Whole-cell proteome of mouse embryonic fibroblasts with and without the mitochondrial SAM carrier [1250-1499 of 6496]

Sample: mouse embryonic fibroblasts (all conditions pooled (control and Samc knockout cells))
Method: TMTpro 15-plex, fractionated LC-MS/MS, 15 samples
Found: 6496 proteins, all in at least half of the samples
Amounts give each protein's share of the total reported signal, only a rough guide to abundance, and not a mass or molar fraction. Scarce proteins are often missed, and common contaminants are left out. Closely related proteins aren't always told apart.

Gene name	Description	Amount (%)
Tm9sf4	Transmembrane 9 superfamily member 4	0.022
Arpc4	Actin-related protein 2/3 complex subunit 4	0.022
Ago2	Protein argonaute-2	0.022
Rtf1	RNA polymerase-associated protein RTF1 homolog	0.022
Cox4i1	Cytochrome c oxidase subunit 4 isoform 1, mitochondrial	0.022
Exoc4	Exocyst complex component 4	0.022
Srrm1	Serine/arginine repetitive matrix protein 1	0.022
Arglu1	Arginine and glutamate-rich protein 1	0.022
Rpl37a	Large ribosomal subunit protein eL43	0.022
Wbp11	WW domain-binding protein 11	0.022
Rcc1	Regulator of chromosome condensation	0.022
Pdap1	28 kDa heat- and acid-stable phosphoprotein	0.022
Wdr11	WD repeat-containing protein 11	0.022
Dlst	Dihydrolipoyllysine-residue succinyltransferase component of 2-oxoglutarate dehydrogenase complex, mitochondrial	0.022
Smc5	Structural maintenance of chromosomes protein 5	0.022
Atp2b1	Plasma membrane calcium-transporting ATPase 1	0.022
Zzef1	Zinc finger ZZ-type and EF-hand domain-containing protein 1	0.022
Aatf	Protein AATF	0.022
Cpne1	Copine-1	0.022
Chd1	Chromodomain-helicase-DNA-binding protein 1	0.022
Dnajb4	DnaJ homolog subfamily B member 4	0.022
Vdac3	Non-selective voltage-gated ion channel VDAC3	0.022
Nufip2	FMR1-interacting protein NUFIP2	0.022
Zmpste24	CAAX prenyl protease 1 homolog	0.022
Rrm2	Ribonucleoside-diphosphate reductase subunit M2	0.022
Rbm27	RNA-binding protein 27	0.022
Prkaca	cAMP-dependent protein kinase catalytic subunit alpha	0.022
Hadh	Hydroxyacyl-coenzyme A dehydrogenase, mitochondrial	0.022
Abi1	Abl interactor 1	0.022
Zc3h18	Zinc finger CCCH domain-containing protein 18	0.022
Champ1	Chromosome alignment-maintaining phosphoprotein 1	0.022
Dync1li2	Cytoplasmic dynein 1 light intermediate chain 2	0.022
Map1a	Microtubule-associated protein 1A	0.022
Snx2	Sorting nexin-2	0.021
Skp1	S-phase kinase-associated protein 1	0.021
Rcn3	Reticulocalbin-3	0.021
Rad23b	UV excision repair protein RAD23 homolog B	0.021
Faf2	FAS-associated factor 2	0.021
Glo1	Lactoylglutathione lyase	0.021
Cyrib	CYFIP-related Rac1 interactor B	0.021
Eif4e	Eukaryotic translation initiation factor 4E	0.021
Ythdf3	YTH domain-containing family protein 3	0.021
Cux1	Homeobox protein cut-like 1	0.021
Fkbp1a	Peptidyl-prolyl cis-trans isomerase FKBP1A	0.021
Fstl1	Follistatin-related protein 1	0.021
Prdx5	Peroxiredoxin-5, mitochondrial	0.021
Atad2	ATPase family AAA domain-containing protein 2	0.021
Rpl27	Large ribosomal subunit protein eL27	0.021
Fip1l1	Pre-mRNA 3'-end-processing factor FIP1	0.021
Gigyf2	GRB10-interacting GYF protein 2	0.021
Fabp5	Fatty acid-binding protein 5	0.021
Smarcc2	SWI/SNF complex subunit SMARCC2	0.021
Cd2ap	CD2-associated protein	0.021
Lasp1	LIM and SH3 domain protein 1	0.021
Tm9sf3	Transmembrane 9 superfamily member 3	0.021
Eif3f	Eukaryotic translation initiation factor 3 subunit F	0.021
C1qbp	Complement component 1 Q subcomponent-binding protein, mitochondrial	0.021
Tpd52l2	Tumor protein D54	0.021
Strn3	Striatin-3	0.021
Hsd17b12	Very-long-chain 3-oxoacyl-CoA reductase	0.021
Msto1	Protein misato homolog 1	0.021
Hpcal1/Hpca	Hippocalcin-like protein 1	0.021
Parva	Alpha-parvin	0.021
Paf1	RNA polymerase II-associated factor 1 homolog	0.021
Vcam1	Vascular cell adhesion protein 1	0.021
Clasp2	CLIP-associating protein 2	0.021
Rnf40	E3 ubiquitin-protein ligase BRE1B	0.021
Scp2	Sterol carrier protein 2	0.021
Pbrm1	Protein polybromo-1	0.021
Ykt6	Synaptobrevin homolog YKT6	0.021
Ppp3ca	Protein phosphatase 3 catalytic subunit alpha	0.021
Psma4	Proteasome subunit alpha type-4	0.021
Klhdc4	Kelch domain-containing protein 4	0.021
Sdhb	Succinate dehydrogenase [ubiquinone] iron-sulfur subunit, mitochondrial	0.021
Nup62	Nuclear pore glycoprotein p62	0.021
Rbm10	RNA-binding protein 10	0.021
Ptgs2	Prostaglandin G/H synthase 2	0.021
Sin3a	Paired amphipathic helix protein Sin3a	0.021
Ogfr	Opioid growth factor receptor	0.021
Cdc73	Parafibromin	0.021
Plin3	Perilipin-3	0.021
Ranbp3	Ran-binding protein 3	0.021
Afg2a	ATPase family gene 2 protein homolog A	0.021
Acsf2	Medium-chain acyl-CoA ligase ACSF2, mitochondrial	0.021
Pnp	Purine nucleoside phosphorylase	0.021
Mad1l1	Mitotic spindle assembly checkpoint protein MAD1	0.021
Csnk2a2	Casein kinase II subunit alpha'	0.021
Cab39	Calcium-binding protein 39	0.021
Psme2	Proteasome activator complex subunit 2	0.021
Lman2	Vesicular integral-membrane protein VIP36	0.021
Utp14a	U3 small nucleolar RNA-associated protein 14 homolog A	0.021
Gtpbp1	GTP-binding protein 1	0.021
Snx4	Sorting nexin-4	0.021
Ube2z	Ubiquitin-conjugating enzyme E2 Z	0.021
Atp6v1c1	V-type proton ATPase subunit C 1	0.021
Tor1aip1	Torsin-1A-interacting protein 1	0.021
Micall2	MICAL-like protein 2	0.021
Eps8l2	Epidermal growth factor receptor kinase substrate 8-like protein 2	0.021
Triobp	TRIO and F-actin-binding protein	0.021
Diaph3	Protein diaphanous homolog 3	0.021
Eno3	Beta-enolase	0.021
Spart	Spartin	0.021
Rabep1	Rab GTPase-binding effector protein 1	0.021
Parp3	Protein mono-ADP-ribosyltransferase PARP3	0.021
Etfdh	Electron transfer flavoprotein-ubiquinone oxidoreductase, mitochondrial	0.021
Lrrc8c	Volume-regulated anion channel subunit LRRC8C	0.021
Rac1/Rac3	Ras-related C3 botulinum toxin substrate 1	0.021
Gnl2	Nucleolar GTP-binding protein 2	0.021
Ikbip	Inhibitor of nuclear factor kappa-B kinase-interacting protein	0.021
Pgrmc1	Membrane-associated progesterone receptor component 1	0.021
Cyb5r1	NADH-cytochrome b5 reductase 1	0.021
Usp19	Ubiquitin carboxyl-terminal hydrolase 19	0.021
Atp5po	ATP synthase peripheral stalk subunit OSCP, mitochondrial	0.021
Gak	Cyclin-G-associated kinase	0.021
Dido1	Death-inducer obliterator 1	0.021
Nfkb2	Nuclear factor NF-kappa-B p100 subunit	0.021
Uba3	NEDD8-activating enzyme E1 catalytic subunit	0.02
Bgn	Biglycan	0.02
Urb1	Nucleolar pre-ribosomal-associated protein 1	0.02
Papola	Poly(A) polymerase alpha	0.02
Efl1	Elongation factor-like GTPase 1	0.02
Pes1	Pescadillo homolog	0.02
Arpc5	Actin-related protein 2/3 complex subunit 5	0.02
Rpl19	Large ribosomal subunit protein eL19	0.02
Arhgef7	Rho guanine nucleotide exchange factor 7	0.02
Asl	Argininosuccinate lyase	0.02
Strn	Striatin	0.02
Erbin	Erbin	0.02
Abcb1b/Abcb1a	ATP-dependent translocase ABCB1	0.02
Hnrnpul1	Heterogeneous nuclear ribonucleoprotein U-like protein 1	0.02
Eps15	Epidermal growth factor receptor substrate 15	0.02
Gatad2b	Transcriptional repressor p66-beta	0.02
Cth	Cystathionine gamma-lyase	0.02
Bub1b	Mitotic checkpoint serine/threonine-protein kinase BUB1 beta	0.02
Adprh	ADP-ribosylhydrolase ARH1	0.02
Tbcb	Tubulin-folding cofactor B	0.02
Prkaa1	5'-AMP-activated protein kinase catalytic subunit alpha-1	0.02
Bag3	BAG family molecular chaperone regulator 3	0.02
Abracl	Costars family protein ABRACL	0.02
Edf1	Endothelial differentiation-related factor 1	0.02
Zc3h11a	Zinc finger CCCH domain-containing protein 11A	0.02
Slc25a13	Electrogenic aspartate/glutamate antiporter SLC25A13, mitochondrial	0.02
Kdm1a	Lysine-specific histone demethylase 1A	0.02
Map7d1	MAP7 domain-containing protein 1	0.02
Stat1	Signal transducer and activator of transcription 1	0.02
Grwd1	Glutamate-rich WD repeat-containing protein 1	0.02
Tmem43	Transmembrane protein 43	0.02
Casp8	Caspase-8	0.02
Ybx1	Y-box-binding protein 1	0.02
Kif23	Kinesin-like protein KIF23	0.02
Cand2	Cullin-associated NEDD8-dissociated protein 2	0.02
Xpot	Exportin-T	0.02
Eif2b3	Eukaryotic translation initiation factor 2B, subunit 3	0.02
Atp6v0d1	V-type proton ATPase subunit d 1	0.02
Arhgdib	Rho GDP-dissociation inhibitor 2	0.02
Ppp1r7	Protein phosphatase 1 regulatory subunit 7	0.02
Fam50a	Protein FAM50A	0.02
Cdc42bpa	Serine/threonine-protein kinase MRCK alpha	0.02
Cd44	CD44 antigen	0.02
Ddost	Dolichyl-diphosphooligosaccharide--protein glycosyltransferase 48 kDa subunit	0.02
Dcps	m7GpppX diphosphatase	0.02
Csrp2	Cysteine and glycine-rich protein 2	0.02
Usp24	Ubiquitin carboxyl-terminal hydrolase 24	0.02
Cbl	E3 ubiquitin-protein ligase CBL	0.02
Cebpz	CCAAT/enhancer-binding protein zeta	0.02
Prrc2b	Protein PRRC2B	0.02
Wnk1	Serine/threonine-protein kinase WNK1	0.02
Gns	N-acetylglucosamine-6-sulfatase	0.02
Igf2bp3	Insulin-like growth factor 2 mRNA-binding protein 3	0.02
Rpl35a	Large ribosomal subunit protein eL33	0.02
Apmap	Adipocyte plasma membrane-associated protein	0.02
Cdc23	Cell division cycle protein 23 homolog	0.02
Psmd7	26S proteasome non-ATPase regulatory subunit 7	0.02
Esyt2	Extended synaptotagmin-2	0.02
H1-0	Histone H1.0	0.02
Rnmt	mRNA cap guanine-N(7) methyltransferase	0.02
Rps14	Small ribosomal subunit protein uS11	0.02
Ctdp1	RNA polymerase II subunit A C-terminal domain phosphatase	0.02
Ccdc22	Coiled-coil domain-containing protein 22	0.02
Osbp	Oxysterol-binding protein 1	0.02
Nherf1	Na(+)/H(+) exchange regulatory cofactor NHE-RF1	0.02
Rbbp6	E3 ubiquitin-protein ligase RBBP6	0.02
Utp6	U3 small nucleolar RNA-associated protein 6 homolog	0.02
Wapl	Wings apart-like protein homolog	0.02
Sh3bp1	SH3 domain-binding protein 1	0.02
Oga	Protein O-GlcNAcase	0.02
Utp4	U3 small nucleolar RNA-associated protein 4 homolog	0.02
Crkl	Crk-like protein	0.02
Rbm6	RNA-binding motif protein 6	0.02
H6pd	GDH/6PGL endoplasmic bifunctional protein	0.02
Clta	Clathrin light chain A	0.02
Rpl26	Large ribosomal subunit protein uL24	0.02
Tgfb1i1	Transforming growth factor beta-1-induced transcript 1 protein	0.02
Ncam1	Neural cell adhesion molecule 1	0.02
Rps28	Small ribosomal subunit protein eS28	0.02
Mthfd2	Bifunctional methylenetetrahydrofolate dehydrogenase/cyclohydrolase, mitochondrial	0.02
Prkci	Protein kinase C iota type	0.02
Nifk	MKI67 FHA domain-interacting nucleolar phosphoprotein	0.019
Erp29	Endoplasmic reticulum resident protein 29	0.019
Rbm8a	RNA-binding protein 8A	0.019
Ctsa	Lysosomal protective protein	0.019
Uqcrc1	Cytochrome b-c1 complex subunit 1, mitochondrial	0.019
Pitpnb	Phosphatidylinositol transfer protein beta isoform	0.019
Ctnnb1	Catenin beta-1	0.019
Gnaq	Guanine nucleotide-binding protein G(q) subunit alpha	0.019
Rab6a	Ras-related protein Rab-6A	0.019
Cbr1	Carbonyl reductase [NADPH] 1	0.019
Nutf2	Nuclear transport factor 2	0.019
Drg2	Developmentally-regulated GTP-binding protein 2	0.019
Sap18	Histone deacetylase complex subunit SAP18	0.019
Psmb5	Proteasome subunit beta type-5	0.019
Capza2	F-actin-capping protein subunit alpha-2	0.019
Ube2m	NEDD8-conjugating enzyme Ubc12	0.019
Zc3h14	Zinc finger CCCH domain-containing protein 14	0.019
Prpf31	U4/U6 small nuclear ribonucleoprotein Prp31	0.019
Pus7	Pseudouridylate synthase 7 homolog	0.019
Comt	Catechol O-methyltransferase	0.019
Stk24	Serine/threonine-protein kinase 24	0.019
Ctnnbl1	Beta-catenin-like protein 1	0.019
Golga2	Golgin subfamily A member 2	0.019
Itsn2	Intersectin-2	0.019
Rexo2	Oligoribonuclease, mitochondrial	0.019
Grn	Progranulin	0.019
Rab3gap1	Rab3 GTPase-activating protein catalytic subunit	0.019
Ube2n	Ubiquitin-conjugating enzyme E2 N	0.019
Psma2	Proteasome subunit alpha type-2	0.019
Jak1	Tyrosine-protein kinase JAK1	0.019
Kpna6	Importin subunit alpha-7	0.019
Ccdc47	PAT complex subunit CCDC47	0.019
Mre11	Double-strand break repair protein MRE11	0.019
Cog2	Conserved oligomeric Golgi complex subunit 2	0.019
Nol6	Nucleolar protein 6	0.019
Tex10	Testis-expressed protein 10	0.019
Ube2k	Ubiquitin-conjugating enzyme E2 K	0.019
Xab2	Pre-mRNA-splicing factor SYF1	0.019
Acy1	Aminoacylase-1	0.019
Ap1g1	AP-1 complex subunit gamma-1	0.019
Vac14	Protein VAC14 homolog	0.019
Tecr	Very-long-chain enoyl-CoA reductase	0.019
Snx7	Sorting nexin-7	0.019
Noc3l	Nucleolar complex protein 3 homolog	0.019
Trnt1	CCA tRNA nucleotidyltransferase 1, mitochondrial	0.019
Adam9	Disintegrin and metalloproteinase domain-containing protein 9	0.019
Dtymk	Thymidylate kinase	0.019
Stam2	Signal transducing adapter molecule 2	0.019
Dnajb11	DnaJ homolog subfamily B member 11	0.019
Ints1	Integrator complex subunit 1	0.019
Phf3	PHD finger protein 3	0.019
Rbm12	RNA-binding protein 12	0.019
Pik3c2a	Phosphatidylinositol 4-phosphate 3-kinase C2 domain-containing subunit alpha	0.019